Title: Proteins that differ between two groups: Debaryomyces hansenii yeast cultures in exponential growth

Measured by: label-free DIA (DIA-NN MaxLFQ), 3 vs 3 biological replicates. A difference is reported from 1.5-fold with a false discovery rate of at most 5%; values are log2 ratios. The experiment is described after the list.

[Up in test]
Symbol	Protein	Log2 fold change	Same direction in	q
DEHA2G20482g	Multifunctional fusion protein	+3.4	3/3	8e-05
DEHA2G05962g	Inositol-3-phosphate synthase	+3.3	3/3	0.002
DEHA2D04290g	DEHA2D04290p	+2.7	3/3	0.001
DEHA2A01408g	Formate dehydrogenase	+2.3	3/3	0.0002
DEHA2C02464g	DEHA2C02464p	+2.3	3/3	3e-05
DEHA2C11528g	1,3-beta-glucanosyltransferase	+2.3	3/3	9e-05
DEHA2G08602g	Mannan endo-1,6-alpha-mannosidase	+2.3	3/3	4e-05
DEHA2C11858g	DEHA2C11858p	+2.1	3/3	0.0004
DEHA2E17952g	Proline dehydrogenase	+2.0	3/3	0.002
DEHA2E18568g	Phosphoenolpyruvate carboxykinase (ATP)	+1.9	3/3	0.001
DEHA2F01364g	Pyridoxal 5'-phosphate synthase (glutamine hydrolyzing)	+1.8	3/3	0.001
DEHA2F06006g	Ornithine aminotransferase	+1.8	3/3	4e-05
DEHA2A11858g	Candidapepsin	+1.7	3/3	0.0002
DEHA2C10054g	NAD-specific glutamate dehydrogenase	+1.7	3/3	0.0001
DEHA2D03916g	Chitin synthase	+1.5	3/3	0.001
DEHA2D15180g	DEHA2D15180p	+1.5	3/3	0.007
DEHA2F09372g	Glycerol-3-phosphate dehydrogenase	+1.5	3/3	0.001
RGI1	Respiratory growth induced protein 1	+1.5	3/3	0.04
DEHA2C03278g	Pheromone-regulated membrane protein 10	+1.4	3/3	0.003
DEHA2D09834g	2-dehydropantolactone reductase	+1.4	3/3	0.002
DEHA2D17996g	Carnitine O-acetyltransferase, mitochondrial	+1.4	3/3	0.0001
DEHA2B13332g	Phosphoinositide 5-phosphatase	+1.4	3/3	0.003
DEHA2B06490g	DEHA2B06490p	+1.4	3/3	0.02
DEHA2F18040g	DEHA2F18040p	+1.4	3/3	0.0002
DEHA2E13530g	Malate synthase	+1.4	3/3	0.0004
DEHA2G19646g	Mitochondrial thiamine pyrophosphate carrier 1	+1.4	3/3	0.0009
DEHA2G02222g	D-fructose-6-phosphate amidotransferase	+1.3	3/3	4e-05
DEHA2C06072g	DEHA2C06072p	+1.3	3/3	0.003
DEHA2D03388g	DEHA2D03388p	+1.3	3/3	0.005
DEHA2A03542g	Dihydroxyacetone kinase	+1.2	3/3	4e-05
DEHA2A07370g	1,3-beta-glucanosyltransferase	+1.2	3/3	0.0009
DEHA2C02486g	Galactokinase	+1.2	3/3	0.0009
DEHA2A12144g	D-arabinitol 2-dehydrogenase [ribulose-forming]	+1.2	3/3	0.0008
DEHA2B03036g	DEHA2B03036p	+1.2	3/3	0.02
DEHA2B14784g	low-specificity L-threonine aldolase	+1.2	3/3	0.001
DEHA2G24354g	UDP-N-acetylglucosamine diphosphorylase	+1.2	3/3	0.0004
DEHA2F09306g	4-aminobutyrate aminotransferase	+1.2	3/3	0.004
DEHA2E08140g	Glycerol-3-phosphate dehydrogenase	+1.1	3/3	0.0001
DEHA2G24706g	Arginase	+1.1	3/3	0.004
DEHA2E18348g	Mitogen-activated protein kinase	+1.1	3/3	0.0002
ETR1	Enoyl-[acyl-carrier-protein] reductase 1, mitochondrial	+1.1	3/3	0.002
DEHA2G05016g	DEHA2G05016p	+1.1	3/3	0.03
DEHA2E02024g	DEHA2E02024p	+1.1	3/3	0.007
ICL1	Isocitrate lyase	+1.1	3/3	0.007
DEHA2D12254g	Mannosyl-oligosaccharide glucosidase	+1.1	3/3	0.008
DEHA2C08536g	mitogen-activated protein kinase kinase	+1.0	3/3	0.004
DEHA2E14234g	DEHA2E14234p	+1.0	3/3	0.02
DEHA2A06754g	DEHA2A06754p	+1.0	3/3	0.01
DEHA2E22748g	Isocitrate dehydrogenase	+1.0	3/3	0.002
DEHA2G15136g	Dolichol-phosphate mannosyltransferase subunit 1	+1.0	3/3	0.0007
DEHA2B10120g	DEHA2B10120p	+1.0	3/3	0.02
DEHA2A03520g	DEHA2A03520p	+1.0	3/3	0.005
DEHA2E01452g	DEHA2E01452p	+0.9	3/3	0.01
DEHA2C08184g	DEHA2C08184p	+0.9	2/2	0.02
DEHA2B05522g	Mitochondrial thiamine pyrophosphate carrier 1	+0.9	3/3	0.008
DEHA2E05060g	DEHA2E05060p	+0.9	3/3	0.0005
DEHA2E10054g	DEHA2E10054p	+0.9	3/3	0.03
DEHA2C04708g	Aminomethyltransferase	+0.9	3/3	0.003
DEHA2E19800g	DEHA2E19800p	+0.9	2/2	0.03
DEHA2C03652g	Selenoprotein O	+0.9	3/3	0.0009
DEHA2E18282g	acetyl-CoA C-acyltransferase	+0.8	3/3	0.006
DEHA2G17798g	Alpha-mannosidase	+0.8	3/3	0.007
SIL1	Nucleotide exchange factor SIL1	+0.8	3/3	0.002
DEHA2G20966g	DEHA2G20966p	+0.8	3/3	0.02
DEHA2D00990g	DEHA2D00990p	+0.8	3/3	0.02
DEHA2A09790g	DEHA2A09790p	+0.8	3/3	0.0007
POX1	Acyl-coenzyme A oxidase	+0.8	3/3	0.03
DEHA2F03608g	DEHA2F03608p	+0.8	3/3	0.01
DEHA2B12100g	DEHA2B12100p	+0.8	3/3	0.0006
DEHA2G17248g	Ribosomal RNA-processing protein 4	+0.8	3/3	0.03
DEHA2F25740g	DEHA2F25740p	+0.8	3/3	0.005
DEHA2D00528g	DEHA2D00528p	+0.8	3/3	0.02
DEHA2B09570g	DEHA2B09570p	+0.8	3/3	0.006
DEHA2A08976g	DEHA2A08976p	+0.8	3/3	0.003
DEHA2E23628g	Protein disulfide-isomerase	+0.8	3/3	0.0004
DEHA2F03806g	Glycine cleavage system P protein	+0.8	3/3	0.003
DEHA2C02376g	Galactose-1-phosphate uridylyltransferase	+0.8	3/3	0.002
DEHA2G12232g	Sphingolipid delta(4)-desaturase	+0.8	3/3	0.04
DEHA2G18766g	glucan 1,3-beta-glucosidase	+0.8	3/3	0.004
DEHA2G19602g	DEHA2G19602p	+0.8	3/3	0.003
DEHA2C10164g	DEHA2C10164p	+0.7	3/3	0.03
DEHA2B15488g	Dolichyl-diphosphooligosaccharide--protein glycosyltransferase subunit WBP1	+0.7	3/3	0.0007
DEHA2G07832g	DEHA2G07832p	+0.7	3/3	0.0007
DEHA2D05434g	DEHA2D05434p	+0.7	3/3	0.008
DEHA2F05126g	Dolichyl-phosphate-mannose--protein mannosyltransferase	+0.7	3/3	0.002
DEHA2G06798g	DEHA2G06798p	+0.7	3/3	0.02
DEHA2G18062g	DEHA2G18062p	+0.7	3/3	0.01
DEHA2F10582g	Catalase	+0.7	3/3	0.008
SEC11	Signal peptidase complex catalytic subunit SEC11	+0.7	3/3	0.001
DEHA2E14850g	DEHA2E14850p	+0.7	3/3	0.008
DEHA2C11968g	Dolichyl-diphosphooligosaccharide--protein glycosyltransferase subunit 1	+0.7	3/3	0.001
DEHA2E11792g	Endoplasmic reticulum-Golgi intermediate compartment protein	+0.7	3/3	0.003
DEHA2F24860g	DEHA2F24860p	+0.7	3/3	0.002
DEHA2E13376g	DEHA2E13376p	+0.7	3/3	0.004
DEHA2E05148g	DEHA2E05148p	+0.7	3/3	0.008
DEHA2A08646g	Peroxisomal hydratase-dehydrogenase-epimerase	+0.7	3/3	0.009
DEHA2F17116g	Cell division control protein 10	+0.7	3/3	0.002
DEHA2C16214g	Chitin biosynthesis protein CHS5	+0.7	3/3	0.01
DEHA2D06402g	Dolichyl-phosphate-mannose--protein mannosyltransferase	+0.7	3/3	0.03
DEHA2D15730g	DEHA2D15730p	+0.7	3/3	0.006
DEHA2F02970g	DEHA2F02970p	+0.7	3/3	0.02
DEHA2B03696g	DEHA2B03696p	+0.7	3/3	0.006
DEHA2B01144g	DEHA2B01144p	+0.7	3/3	0.0007
DEHA2C07502g	DEHA2C07502p	+0.7	3/3	0.005
DEHA2D14080g	DEHA2D14080p	+0.6	3/3	0.008
DEHA2F23342g	Ferrochelatase	+0.6	3/3	0.0005
DEHA2A07172g	DEHA2A07172p	+0.6	3/3	0.04
DEHA2D05698g	DEHA2D05698p	+0.6	3/3	0.02
DEHA2F03322g	GTPase-activating protein GYP5	+0.6	3/3	0.003
DEHA2B04554g	Dolichyl-diphosphooligosaccharide--protein glycotransferase	+0.6	3/3	0.001
DEHA2F20702g	DEHA2F20702p	+0.6	3/3	0.003
DEHA2F13112g	Actin-related protein 2/3 complex subunit 5	+0.6	3/3	0.04
DEHA2B08008g	Glucosidase II subunit alpha	+0.6	3/3	0.02
DEHA2D15708g	DEHA2D15708p	+0.6	3/3	0.006
DEHA2G13904g	Protein kinase C	+0.6	3/3	0.002
DEHA2B14388g	Rho GDP-dissociation inhibitor	+0.6	3/3	0.002
DEHA2C14938g	DEHA2C14938p	+0.6	3/3	0.001
DEHA2E14784g	DEHA2E14784p	+0.6	3/3	0.04
DEHA2C13882g	DEHA2C13882p	+0.6	3/3	0.02
DEHA2G17050g	DEHA2G17050p	+0.6	3/3	0.02
DEHA2A09966g	DEHA2A09966p	+0.6	3/3	0.006
DEHA2D06930g	alpha-1,2-Mannosidase	+0.6	3/3	0.03
DEHA2D04576g	DEHA2D04576p	+0.6	3/3	0.01
SPC3	Signal peptidase complex subunit 3	+0.6	3/3	0.001
SEC62	Translocation protein SEC62	+0.6	3/3	0.003
NPL4	Nuclear protein localization protein 4	+0.6	3/3	0.03
DEHA2G01232g	DEHA2G01232p	+0.6	3/3	0.03
DEHA2F05962g	Gamma-glutamylcyclotransferase	+0.6	3/3	0.003
DEHA2D15972g	DEHA2D15972p	+0.6	3/3	0.008
DEHA2E03608g	DEHA2E03608p	+0.6	3/3	0.006

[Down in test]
Symbol	Description	Log2 fold change	Same direction in	q
DEHA2A01518g	DEHA2A01518p	-3.7	3/3	4e-05
DEHA2A07194g	Uricase	-3.6	3/3	3e-05
DEHA2D03520g	Ornithine transcarbamylase	-2.0	2/2	0.0009
DEHA2D18920g	DEHA2D18920p	-1.9	3/3	0.001
DEHA2E12650g	Exocyst complex component SEC5	-1.9	3/3	0.0004
DEHA2C17204g	Glutamate dehydrogenase	-1.6	3/3	0.0001
PNS1	Protein PNS1	-1.6	3/3	0.002
DEHA2G07238g	DEHA2G07238p	-1.5	3/3	0.03
DEHA2G04312g	DEHA2G04312p	-1.5	3/3	0.01
CPA1	Carbamoyl phosphate synthase arginine-specific small chain	-1.4	3/3	0.0001
DEHA2G05082g	DEHA2G05082p	-1.4	3/3	0.006
DEHA2C05412g	Carbamoyl phosphate synthase arginine-specific large chain	-1.3	3/3	0.0001
DEHA2G21032g	alcohol dehydrogenase	-1.3	3/3	0.01
DEHA2F24266g	DEHA2F24266p	-1.2	3/3	0.03
DEHA2E10296g	DEHA2E10296p	-1.2	3/3	0.03
DEHA2F06094g	Homocysteine/cysteine synthase	-1.2	3/3	0.004
DEHA2F10736g	Acetylglutamate kinase	-1.1	3/3	0.0001
DEHA2D10824g	DEHA2D10824p	-1.1	3/3	0.001
DEHA2B07612g	Allantoicase	-1.1	3/3	0.0002
DEHA2E08624g	Glycerol-3-phosphate dehydrogenase	-1.1	3/3	7e-05
DEHA2F01188g	DEHA2F01188p	-1.0	3/3	0.004
HEM1	5-aminolevulinate synthase, mitochondrial	-1.0	3/3	0.002
DEHA2B02420g	Citrulline--aspartate ligase	-1.0	3/3	0.0001
FDC1	Ferulic acid decarboxylase 1	-1.0	3/3	0.002
DEHA2A07414g	5-methyltetrahydropteroyltriglutamate--homocysteine S-methyltransferase	-1.0	3/3	0.0003
DEHA2G02640g	DEHA2G02640p	-1.0	3/3	0.04
DEHA2F08294g	DEHA2F08294p	-0.9	3/3	0.02
DEHA2A12540g	DEHA2A12540p	-0.9	3/3	0.01
DEHA2F15246g	DEHA2F15246p	-0.9	3/3	0.01
DEHA2D00330g	Probable NADPH dehydrogenase	-0.9	3/3	0.01
HEM3	Porphobilinogen deaminase	-0.9	3/3	0.003
DEHA2E10692g	Isocitrate dehydrogenase	-0.9	3/3	0.0004
SNU13	13 kDa ribonucleoprotein-associated protein	-0.9	3/3	0.006
DEHA2A08800g	Plasma membrane ATPase	-0.9	3/3	0.0002
DEHA2C13662g	Arginosuccinase	-0.9	3/3	0.0002
DEHA2D14608g	DEHA2D14608p	-0.9	3/3	0.005
DEHA2C14300g	DEHA2C14300p	-0.9	3/3	0.01
DEHA2D06204g	Nucleolar complex-associated protein 3	-0.9	3/3	0.03
DEHA2C07282g	Aspartokinase	-0.8	3/3	0.001
DEHA2G05346g	DEHA2G05346p	-0.8	3/3	0.01
TIM8	Mitochondrial import inner membrane translocase subunit TIM8	-0.8	3/3	0.01
DEHA2G18348g	DEHA2G18348p	-0.8	3/3	0.01
DEHA2F23078g	DEHA2F23078p	-0.8	3/3	0.003
DEHA2C11660g	3-isopropylmalate dehydratase	-0.8	3/3	0.0005
DEHA2F08514g	Homocitrate synthase	-0.8	3/3	0.001
DEHA2C02354g	Methyltransferase-like protein	-0.8	3/3	0.002
DEHA2A02750g	DEHA2A02750p	-0.8	3/3	0.007
DEHA2A04862g	Succinate dehydrogenase assembly factor 4, mitochondrial	-0.8	3/3	0.005
DEHA2A13992g	DEHA2A13992p	-0.8	3/3	0.0006
KEX1	Pheromone-processing carboxypeptidase KEX1	-0.8	3/3	0.01
DEHA2B11242g	DEHA2B11242p	-0.8	3/3	0.002
DEHA2E21824g	Aconitate hydratase, mitochondrial	-0.7	3/3	0.0003
DEHA2G23716g	Protein SDA1	-0.7	3/3	0.0006
DEHA2F17424g	Saccharopine dehydrogenase [NADP(+), L-glutamate-forming]	-0.7	3/3	0.0008
DEHA2F09570g	Ketol-acid reductoisomerase, mitochondrial	-0.7	3/3	0.006
DEHA2C07018g	Saccharopine dehydrogenase	-0.7	3/3	0.002
MBF1	Multiprotein-bridging factor 1	-0.7	3/3	0.0009
PNO1	Pre-rRNA-processing protein PNO1	-0.7	3/3	0.008
DEHA2F03872g	Acyl-CoA desaturase	-0.7	3/3	0.04
DEHA2B15070g	assimilatory sulfite reductase (NADPH)	-0.7	3/3	0.0004
BFR2	Protein BFR2	-0.7	3/3	0.01
DEHA2E21120g	DEHA2E21120p	-0.7	3/3	0.002
DEHA2A02574g	Protein PBDC1 homolog	-0.7	3/3	0.0004
DEHA2E11594g	DEHA2E11594p	-0.7	3/3	0.0004
RLP24	Ribosome biogenesis protein RLP24	-0.7	3/3	0.006
DEHA2D06820g	60S ribosomal protein L36	-0.7	3/3	0.03
DEHA2E04026g	DEHA2E04026p	-0.7	3/3	0.002
RMD9	RNA-binding protein RMD9, mitochondrial	-0.7	3/3	0.004
DEHA2D16786g	Found in mitochondrial proteome protein 38	-0.6	3/3	0.0006
DEHA2E14542g	DEHA2E14542p	-0.6	3/3	0.03
DEHA2G09768g	Large ribosomal subunit protein mL50	-0.6	3/3	0.01
DEHA2C04334g	60S ribosome subunit biogenesis protein NIP7	-0.6	3/3	0.002
DEHA2E18414g	Formyltetrahydrofolate synthetase	-0.6	3/3	0.001
DEHA2D13222g	Homocitrate synthase	-0.6	3/3	0.0009
DEHA2G18854g	Lipoyl synthase, mitochondrial	-0.6	3/3	0.002
HIS1	ATP phosphoribosyltransferase	-0.6	3/3	0.002
DEHA2G04268g	DEHA2G04268p	-0.6	3/3	0.006
DEHA2G25014g	Nitric oxide dioxygenase	-0.6	3/3	0.003
DEHA2C09306g	Pyruvate carboxylase	-0.6	3/3	0.002
DEHA2D06182g	C-22 sterol desaturase ERG5	-0.6	3/3	0.001
DEHA2A07238g	DEHA2A07238p	-0.6	3/3	0.04
DEHA2F11880g	Mitochondrial thiamine pyrophosphate carrier 1	-0.6	3/3	0.001

The comparison: 2.4 M sodium perchlorate vs 2.4 M NaCl. This comparison separates the effect of the perchlorate anion from that of sodium: the halotolerant yeast Debaryomyces hansenii was grown at the same molarity of sodium perchlorate or sodium chloride. Perchlorate is chaotropic and destabilizes proteins and membranes, whereas NaCl acts mainly osmotically. Cultures were harvested in exponential growth and whole-cell proteins quantified by label-free data-independent acquisition.

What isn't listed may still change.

Proteins higher in perchlorate include inositol-3-phosphate synthase, cell-wall enzymes (1,3-beta-glucanosyltransferase, chitin synthase, mannan endo-1,6-alpha-mannosidase) and glycosylation enzymes such as two dolichyl-phosphate-mannose–protein mannosyltransferases and glucosidase II. Uricase and allantoicase of purine breakdown and arginine-synthesis enzymes (ornithine transcarbamylase, both carbamoyl phosphate synthase chains) are lower than in NaCl. Perchlorate at this concentration slowed growth more than NaCl did, so part of the difference may reflect stress severity rather than the anion alone.